== Primary proximal tubule cells from proximal tubule-specific Atg7 knockout versus control mice ==

ATG7 is the E1-like enzyme that activates ATG12 and LC3 family proteins for the conjugation steps of autophagosome formation, so its loss blocks canonical autophagy. Atg7 was deleted only in the renal proximal tubule. Proximal tubule cells from 24-week-old knockout and control mice were grown in primary culture and their proteomes were compared.

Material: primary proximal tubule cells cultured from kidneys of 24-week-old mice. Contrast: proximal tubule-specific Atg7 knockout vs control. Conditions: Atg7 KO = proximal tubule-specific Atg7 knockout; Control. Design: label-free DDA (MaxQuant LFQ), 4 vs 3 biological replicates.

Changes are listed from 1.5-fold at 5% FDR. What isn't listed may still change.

Of 1920 proteins tested, none was higher and 2 lower in “Atg7 KO” than in “Control”.

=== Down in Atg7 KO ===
Symbol	Protein id	Fold
Susd2	Q9DBX3	29x
Acsm2	Q8K0L3	5.6x

Very few proteins differ between the genotypes. Acyl-CoA synthetase ACSM2, which activates medium-chain fatty acids in proximal tubule mitochondria and is a marker of differentiated proximal tubule cells, is lower in knockout cells. Sushi domain-containing protein 2 shows the largest drop.